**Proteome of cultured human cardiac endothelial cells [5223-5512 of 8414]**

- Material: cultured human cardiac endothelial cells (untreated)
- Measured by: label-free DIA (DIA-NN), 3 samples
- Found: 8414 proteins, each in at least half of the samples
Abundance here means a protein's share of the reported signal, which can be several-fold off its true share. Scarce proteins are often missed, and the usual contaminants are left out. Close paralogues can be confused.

Cysteine protease ATG4A (ATG4A): 10 ppm; Protein Aster-A (GRAMD1A): 10 ppm; Mitogen-activated protein kinase kinase kinase 5 (MAP3K5): 10 ppm, seen in 2 of 3; Bromodomain-containing protein 3 (BRD3): 10 ppm; PHD and RING finger domain-containing protein 1 (PHRF1): 10 ppm; Secernin-2 (SCRN2): 10 ppm; Sorting nexin-15 (SNX15): 10 ppm; Coatomer subunit zeta-2 (COPZ2): 10 ppm; Zinc finger FYVE domain-containing protein 21 (ZFYVE21): 10 ppm.
Serine/threonine-protein kinase 17A (STK17A): 10 ppm; Glutathione S-transferase A5 (GSTA5): 10 ppm; Transducin-like enhancer protein 3 (TLE3): 10 ppm; Thiamine-triphosphatase (THTPA): 10 ppm; Serine/threonine-protein phosphatase 2A 56 kDa regulatory subunit beta isoform (PPP2R5B): 10 ppm; Protein furry homolog (FRY): 10 ppm; EKC/KEOPS complex subunit LAGE3 (LAGE3): 10 ppm; DNA-directed RNA polymerase I subunit RPA2 (POLR1B): 10 ppm; Mesoderm induction early response protein 1 (MIER1): 10 ppm.
Translation initiation factor IF-3, mitochondrial (MTIF3): 10 ppm; ADP-ribosylation factor-binding protein GGA2 (GGA2): 10 ppm; Transmembrane protein 160 (TMEM160): 10 ppm; Tetratricopeptide repeat protein 14 (TTC14): 10 ppm; Nuclear factor of activated T-cells, cytoplasmic 1 (NFATC1): 10 ppm; Succinate dehydrogenase assembly factor 2, mitochondrial (SDHAF2): 9.9 ppm; MAP kinase-activated protein kinase 2 (MAPKAPK2): 9.9 ppm; MAP7 domain-containing protein 3 (MAP7D3): 9.9 ppm; Centrosomal protein CCDC61 (CCDC61): 9.9 ppm.
Transforming acidic coiled-coil-containing protein 2 (TACC2): 9.9 ppm; Protein strawberry notch homolog 1 (SBNO1): 9.9 ppm; Maleylacetoacetate isomerase (GSTZ1): 9.9 ppm; Sorting nexin-11 (SNX11): 9.9 ppm; Phosphatidate phosphatase LPIN1 (LPIN1): 9.9 ppm; Dol-P-Man:Man(7)GlcNAc(2)-PP-Dol alpha-1,6-mannosyltransferase (ALG12): 9.9 ppm; SH2B adapter protein 1 (SH2B1): 9.9 ppm; RNA binding motif protein, X-linked-like-1 (RBMXL1): 9.9 ppm; Laminin subunit alpha-3 (LAMA3): 9.9 ppm.
Ubiquinol-cytochrome c reductase complex assembly factor 1 (UQCC1): 9.9 ppm; STING ER exit protein (STEEP1): 9.9 ppm; Sterile alpha motif domain-containing protein 9 (SAMD9): 9.9 ppm; Multiple epidermal growth factor-like domains protein 8 (MEGF8): 9.9 ppm; TBC1 domain family member 10A (TBC1D10A): 9.9 ppm; Fibronectin type III and SPRY domain-containing protein 1 (FSD1): 9.9 ppm; 7-methylguanosine phosphate-specific 5'-nucleotidase (NT5C3B): 9.9 ppm; Vesicle transport protein SFT2C (SFT2D3): 9.9 ppm; Nibrin (NBN): 9.9 ppm.
TATA-box-binding protein (TBP): 9.9 ppm; Protein-L-histidine N-pros-methyltransferase (METTL9): 9.9 ppm; F-box only protein 3 (FBXO3): 9.9 ppm; Segment polarity protein dishevelled homolog DVL-2 (DVL2): 9.8 ppm; Dual specificity protein phosphatase 22 (DUSP22): 9.8 ppm; Active regulator of SIRT1 (RPS19BP1): 9.8 ppm; Methionine-R-sulfoxide reductase B2, mitochondrial (MSRB2): 9.8 ppm; Ephrin-B2 (EFNB2): 9.8 ppm; Myotubularin-related protein 5 (SBF1): 9.8 ppm.
Sulfiredoxin-1 (SRXN1): 9.8 ppm; Neutral amino acid transporter A (SLC1A4): 9.8 ppm; Protein HEXIM1 (HEXIM1): 9.8 ppm; Zinc finger protein 148 (ZNF148): 9.8 ppm; Protein PRR14L (PRR14L): 9.8 ppm; Inositol polyphosphate-4-phosphatase type I A (INPP4A): 9.8 ppm; Kelch-like protein 5 (KLHL5): 9.8 ppm; Pumilio homolog 2 (PUM2): 9.8 ppm; Leucine-zipper-like transcriptional regulator 1 (LZTR1): 9.8 ppm.
Bridge-like lipid transfer protein family member 2 (BLTP2): 9.8 ppm; Protein virilizer homolog (VIRMA): 9.8 ppm; Poly(rC)-binding protein 4 (PCBP4): 9.8 ppm; Mitotic-spindle organizing protein 1 (MZT1): 9.7 ppm; Protein FAM234A (FAM234A): 9.7 ppm; Cathepsin S (CTSS): 9.7 ppm; Anaphase-promoting complex subunit 4 (ANAPC4): 9.7 ppm; Calpain-7 (CAPN7): 9.7 ppm; Protein kinase C delta type (PRKCD): 9.7 ppm.
Zinc finger protein 22 (ZNF22): 9.7 ppm; Glutamyl-tRNA(Gln) amidotransferase subunit C, mitochondrial (GATC): 9.7 ppm; ATP-dependent RNA helicase DDX51 (DDX51): 9.7 ppm; Band 4.1-like protein 5 (EPB41L5): 9.7 ppm; Probable E3 ubiquitin-protein ligase HECTD4 (HECTD4): 9.7 ppm; Prostacyclin synthase (PTGIS): 9.7 ppm; Kelch-like protein 25 (KLHL25): 9.7 ppm; Zinc finger CCHC domain-containing protein 17 (ZCCHC17): 9.7 ppm; Keratin, type II cytoskeletal 8 (KRT8): 9.7 ppm.
Phospholipid-transporting ATPase IH (ATP11A): 9.7 ppm; Sacsin (SACS): 9.7 ppm; Cap-specific mRNA (nucleoside-2'-O-)-methyltransferase 1 (CMTR1): 9.7 ppm; SURP and G-patch domain-containing protein 1 (SUGP1): 9.7 ppm; Thrombospondin type-1 domain-containing protein 1 (THSD1): 9.7 ppm; F-BAR and double SH3 domains protein 2 (FCHSD2): 9.7 ppm; Zinc transporter 6 (SLC30A6): 9.7 ppm; Solute carrier family 12 member 7 (SLC12A7): 9.7 ppm; Mediator of RNA polymerase II transcription subunit 10 (MED10): 9.6 ppm.
Phosphatase and actin regulator 2 (PHACTR2): 9.6 ppm; rRNA-processing protein FCF1 homolog (FCF1): 9.6 ppm; SWI/SNF-related matrix-associated actin-dependent regulator of chromatin subfamily A containing DEAD/H box 1 (SMARCAD1): 9.6 ppm; E3 ubiquitin-protein ligase KCMF1 (KCMF1): 9.6 ppm; BLOC-1-related complex subunit 7 (BORCS7): 9.6 ppm; SWI/SNF-related matrix-associated actin-dependent regulator of chromatin subfamily A member 2 (SMARCA2): 9.6 ppm; Protein LTV1 homolog (LTV1): 9.6 ppm; Protein FAM168A (FAM168A): 9.6 ppm; Pleckstrin homology domain-containing family M member 2 (PLEKHM2): 9.6 ppm.
DNA-directed RNA polymerase I subunit RPA49 (POLR1E): 9.6 ppm; F-box-like/WD repeat-containing protein TBL1X (TBL1X/TBL1Y/TBL1XR1): 9.6 ppm; mRNA decay activator protein ZFP36L1 (ZFP36L1): 9.6 ppm; NFX1-type zinc finger-containing protein 1 (ZNFX1): 9.6 ppm; GRIP and coiled-coil domain-containing protein 2 (GCC2): 9.6 ppm; Protein UXT (UXT): 9.6 ppm; Intraflagellar transport protein 122 homolog (IFT122): 9.6 ppm; Autophagy-related protein 9A (ATG9A): 9.6 ppm; Pleckstrin homology domain-containing family G member 2 (PLEKHG2): 9.6 ppm.
Receptor expression-enhancing protein 3 (REEP3): 9.6 ppm; Condensin complex subunit 3 (NCAPG): 9.6 ppm; C-Maf-inducing protein (CMIP): 9.6 ppm; RNA polymerase II elongation factor ELL (ELL): 9.6 ppm; Syntaxin-10 (STX10): 9.6 ppm; Queuosine 5'-phosphate N-glycosylase/hydrolase (QNG1): 9.6 ppm; Uracil-DNA glycosylase (UNG): 9.6 ppm; Surfeit locus protein 1 (SURF1): 9.6 ppm; UPF0489 protein C5orf22 (C5orf22): 9.5 ppm.
Nonsense-mediated mRNA decay factor SMG5 (SMG5): 9.5 ppm; Lymphocyte function-associated antigen 3 (CD58): 9.5 ppm; DNA polymerase subunit gamma-2 (POLG2): 9.5 ppm; Membralin (TMEM259): 9.5 ppm; Vezatin (VEZT): 9.5 ppm; TBC1 domain family member 20 (TBC1D20): 9.5 ppm; Putative E3 ubiquitin-protein ligase UBR7 (UBR7): 9.5 ppm; Probable ATP-dependent RNA helicase DDX10 (DDX10): 9.5 ppm; Putative RNA-binding protein 15B (RBM15B): 9.5 ppm.
Rab proteins geranylgeranyltransferase component A 1 (CHM): 9.5 ppm; E3 ubiquitin-protein ligase MGRN1 (MGRN1): 9.5 ppm; Rho GTPase-activating protein 26 (ARHGAP26): 9.5 ppm; Ribosomal RNA-processing protein 7 homolog A (RRP7A): 9.5 ppm; Inactive tyrosine-protein kinase PRAG1 (PRAG1): 9.5 ppm; C-X-C chemokine receptor type 4 (CXCR4): 9.4 ppm, seen in 2 of 3; RISC-loading complex subunit TARBP2 (TARBP2): 9.4 ppm; Unconventional prefoldin RPB5 interactor 1 (URI1): 9.4 ppm; Rho guanine nucleotide exchange factor 11 (ARHGEF11): 9.4 ppm.
E3 ubiquitin-protein ligase ZFP91 (ZFP91): 9.4 ppm; DNA mismatch repair protein Mlh1 (MLH1): 9.4 ppm; Transmembrane protein with metallophosphoesterase domain (TMPPE): 9.4 ppm; General transcription factor 3C polypeptide 2 (GTF3C2): 9.4 ppm; Krev interaction trapped protein 1 (KRIT1): 9.4 ppm; Condensin complex subunit 2 (NCAPH): 9.4 ppm; Transmembrane protein 163 (TMEM163): 9.4 ppm; Pre-rRNA-processing protein TSR2 homolog (TSR2): 9.4 ppm; Insulin-like growth factor 1 receptor (IGF1R): 9.4 ppm.
Glutamyl-tRNA(Gln) amidotransferase subunit B, mitochondrial (GATB): 9.4 ppm; ATP synthase subunit s, mitochondrial (DMAC2L): 9.4 ppm; WD repeat-containing protein 13 (WDR13): 9.4 ppm; Chromodomain-helicase-DNA-binding protein 1 (CHD1): 9.3 ppm; Calcium uptake protein 2, mitochondrial (MICU2): 9.3 ppm; Adhesion G-protein coupled receptor G6 (ADGRG6): 9.3 ppm; Molybdate-anion transporter (MFSD5): 9.3 ppm; Aryl hydrocarbon receptor (AHR): 9.3 ppm; Probable ATP-dependent RNA helicase DDX49 (DDX49): 9.3 ppm.
Integrator complex assembly factor BRAT1 (BRAT1): 9.3 ppm; Integrator complex subunit 14 (INTS14): 9.3 ppm; Protein EFR3 homolog A (EFR3A): 9.3 ppm; DNA excision repair protein ERCC-5 (ERCC5): 9.3 ppm; Prolyl 3-hydroxylase OGFOD1 (OGFOD1): 9.3 ppm; Dymeclin (DYM): 9.2 ppm; DNA polymerase delta catalytic subunit (POLD1): 9.2 ppm; Ribosomal protein S6 kinase alpha-4 (RPS6KA4): 9.2 ppm; tRNA (cytidine(32)/guanosine(34)-2'-O)-methyltransferase (FTSJ1): 9.2 ppm.
Paraneoplastic antigen Ma2 (PNMA2): 9.2 ppm; Polyribonucleotide 5'-hydroxyl-kinase Clp1 (CLP1): 9.2 ppm; WD repeat domain phosphoinositide-interacting protein 3 (WDR45B): 9.2 ppm; UPF0538 protein C2orf76 (C2orf76): 9.2 ppm; Alpha/beta hydrolase domain-containing protein 17B (ABHD17B): 9.2 ppm; Occludin (OCLN): 9.2 ppm; Refilin-A (RFLNA): 9.2 ppm; Histone-lysine N-methyltransferase EHMT1 (EHMT1): 9.2 ppm; E3 ubiquitin-protein ligase UBR2 (UBR2): 9.2 ppm.
TATA box-binding protein-like 1 (TBPL1): 9.2 ppm; Poly(A) RNA polymerase, mitochondrial (MTPAP): 9.2 ppm; Ubiquitin carboxyl-terminal hydrolase 40 (USP40): 9.2 ppm; Ribonuclease H2 subunit A (RNASEH2A): 9.2 ppm; Transmembrane protein 132A (TMEM132A): 9.2 ppm; Aprataxin (APTX): 9.2 ppm; Mitochondrial thiamine pyrophosphate carrier (SLC25A19): 9.2 ppm; Thrombospondin type-1 domain-containing protein 7A (THSD7A): 9.2 ppm; Protein ENL (MLLT1): 9.2 ppm.
CDK-activating kinase assembly factor MAT1 (MNAT1): 9.1 ppm; Syndetin (VPS50): 9.1 ppm; Peroxisomal biogenesis factor 3 (PEX3): 9.1 ppm; Girdin (CCDC88A): 9.1 ppm; Protein ELYS (AHCTF1): 9.1 ppm; E3 ubiquitin-protein ligase RNF166 (RNF166): 9.1 ppm; Battenin (CLN3): 9.1 ppm; Helicase-like transcription factor (HLTF): 9.1 ppm; Coiled-coil domain-containing protein 137 (CCDC137): 9.1 ppm.
2-oxoisovalerate dehydrogenase subunit beta, mitochondrial (BCKDHB): 9.1 ppm; Cysteine-rich PDZ-binding protein (CRIPT): 9.1 ppm; von Willebrand factor A domain-containing protein 8 (VWA8): 9.1 ppm; A-kinase anchor protein 1, mitochondrial (AKAP1): 9.1 ppm; Interferon-related developmental regulator 2 (IFRD2): 9.1 ppm; Nicotinamide/nicotinic acid mononucleotide adenylyltransferase 1 (NMNAT1): 9.1 ppm; Protein DENND6A (DENND6A): 9.1 ppm; Sorting nexin-33 (SNX33): 9.1 ppm; Iron-sulfur cluster assembly 2 homolog, mitochondrial (ISCA2): 9.1 ppm.
Probable RNA/DNA demethylase ALKBH6 (ALKBH6): 9 ppm; Phosphatidylglycerophosphatase and protein-tyrosine phosphatase 1 (PTPMT1): 9 ppm; Iduronate 2-sulfatase (IDS): 9 ppm; Cytochrome c oxidase assembly protein COX11, mitochondrial (COX11): 9 ppm; WD and tetratricopeptide repeats protein 1 (WDTC1): 9 ppm; Calpain-5 (CAPN5): 9 ppm; Myb/SANT-like DNA-binding domain-containing protein 2 (MSANTD2): 9 ppm; DDB1- and CUL4-associated factor 16 (DCAF16): 9 ppm; Aldo-keto reductase family 1 member C2 (AKR1C2/AKR1C1): 9 ppm.
C2 domain-containing protein 5 (C2CD5): 9 ppm; NACHT, LRR and PYD domains-containing protein 1 (NLRP1): 9 ppm; Transmembrane prolyl 4-hydroxylase (P4HTM): 9 ppm; Protein HIRA (HIRA): 9 ppm; Protein NEDD1 (NEDD1): 9 ppm; DNA-directed RNA polymerase III subunit RPC6 (POLR3F): 9 ppm; Intraflagellar transport protein 25 homolog (IFT25): 9 ppm; Nondiscriminating glutamyl-tRNA synthetase EARS2, mitochondrial (EARS2): 9 ppm; RalA-binding protein 1 (RALBP1): 9 ppm.
E3 ubiquitin-protein ligase RNF123 (RNF123): 9 ppm; Thymidylate synthase (TYMS): 9 ppm; Growth factor receptor-bound protein 14 (GRB14): 9 ppm; E3 ubiquitin-protein ligase ARIH2 (ARIH2): 8.9 ppm; Arginine/serine-rich protein PNISR (PNISR): 8.9 ppm; Tetratricopeptide repeat protein 17 (TTC17): 8.9 ppm; Ubiquitin-associated and SH3 domain-containing protein B (UBASH3B): 8.9 ppm; Actin-binding protein WASF3 (WASF3): 8.9 ppm; Pleckstrin homology domain-containing family A member 1 (PLEKHA1): 8.9 ppm.
Sterile alpha motif domain-containing protein 1 (SAMD1): 8.9 ppm; Protocadherin gamma-B7 (PCDHGB7): 8.9 ppm; TOX high mobility group box family member 2 (TOX2): 8.9 ppm; Caspase recruitment domain-containing protein 6 (CARD6): 8.9 ppm; Telomeric repeat-binding factor 2 (TERF2): 8.9 ppm; Plexin-A3 (PLXNA3): 8.9 ppm; Phosphatidylinositol-3-phosphate phosphatase MTMR1 (MTMR1): 8.9 ppm; Transmembrane protein 87B (TMEM87B): 8.9 ppm; Tropomodulin-2 (TMOD2): 8.9 ppm.
GATOR2 complex protein MIOS (MIOS): 8.9 ppm; RNA polymerase II-associated protein 1 (RPAP1): 8.9 ppm; AP-3 complex subunit mu-2 (AP3M2): 8.9 ppm; Seipin (BSCL2): 8.9 ppm; Transient receptor potential cation channel subfamily M member 4 (TRPM4): 8.9 ppm; SOSS complex subunit C (INIP): 8.8 ppm; ATP-dependent RNA helicase DHX33 (DHX33): 8.8 ppm; Uncharacterized protein C6orf47 (C6orf47): 8.8 ppm; BUD13 homolog (BUD13): 8.8 ppm.
GTPase IMAP family member 2 (GIMAP2): 8.8 ppm; PDZ domain-containing protein GIPC2 (GIPC2): 8.8 ppm; Tensin-2 (TNS2): 8.8 ppm; Type-1 angiotensin II receptor-associated protein (AGTRAP): 8.8 ppm; G patch domain-containing protein 8 (GPATCH8): 8.8 ppm; WD repeat-containing protein 55 (WDR55): 8.8 ppm; Protein Daple (CCDC88C): 8.8 ppm; Transmembrane protein 14C (TMEM14C): 8.8 ppm; Protein YIPF6 (YIPF6): 8.8 ppm.
Mediator of RNA polymerase II transcription subunit 11 (MED11): 8.8 ppm; Mitochondrial nicotinamide adenine dinucleotide transporter SLC25A52 (SLC25A52/SLC25A51): 8.8 ppm; tRNA-splicing endonuclease subunit Sen15 (TSEN15): 8.8 ppm; Heparanase (HPSE): 8.8 ppm; Deoxynucleotidyltransferase terminal-interacting protein 1 (DNTTIP1): 8.8 ppm; Integrator complex subunit 12 (INTS12): 8.8 ppm; Plasma protease C1 inhibitor (SERPING1): 8.8 ppm; Endothelin-1 (EDN1): 8.7 ppm, seen in 2 of 3; Voltage-dependent calcium channel beta subunit-associated regulatory protein (CBARP): 8.7 ppm.
Gem-associated protein 7 (GEMIN7): 8.7 ppm; Atrophin-1 (ATN1): 8.7 ppm; Origin recognition complex subunit 3 (ORC3): 8.7 ppm; Mitochondrial assembly of ribosomal large subunit protein 1 (MALSU1): 8.7 ppm; Ectopic P granules protein 5 homolog (EPG5): 8.7 ppm; Protein archease (ZBTB8OS): 8.7 ppm; Transmembrane protein 9B (TMEM9B): 8.7 ppm; Cyclin-A2 (CCNA2): 8.7 ppm; Protein FAM133B (FAM133B): 8.7 ppm.
Outer kinetochore KNL1 complex subunit KNL1 (KNL1): 8.7 ppm; Max-like protein X (MLX): 8.7 ppm; Anion exchange protein 2 (SLC4A2): 8.7 ppm; Type 2 lactosamine alpha-2,3-sialyltransferase (ST3GAL6): 8.7 ppm; ABC-type organic anion transporter ABCA8 (ABCA8): 8.7 ppm, seen in 2 of 3; Proton-transporting V-type ATPase complex assembly regulator TMEM9 (TMEM9): 8.7 ppm; Cytoplasmic tRNA 2-thiolation protein 1 (CTU1): 8.7 ppm; Probable ribosome biogenesis protein RLP24 (RSL24D1): 8.7 ppm; Mediator of RNA polymerase II transcription subunit 14 (MED14): 8.6 ppm.
Small ribosomal subunit protein uS14m (MRPS14): 8.6 ppm; Mitochondrial import inner membrane translocase subunit Tim17-B (TIMM17B): 8.6 ppm; Transmembrane protein 231 (TMEM231): 8.6 ppm; Choline kinase alpha (CHKA): 8.6 ppm; Iron-sulfur cluster co-chaperone protein HscB (HSCB): 8.6 ppm; Coiled-coil domain-containing protein 127 (CCDC127): 8.6 ppm; Sharpin (SHARPIN): 8.6 ppm; Transmembrane protein 209 (TMEM209): 8.6 ppm; MHC class II regulatory factor RFX1 (RFX1): 8.6 ppm.
Phosphatidylinositol-3,5-bisphosphate 3-phosphatase MTMR14 (MTMR14): 8.6 ppm; Cyclic AMP-dependent transcription factor ATF-6 alpha (ATF6): 8.6 ppm.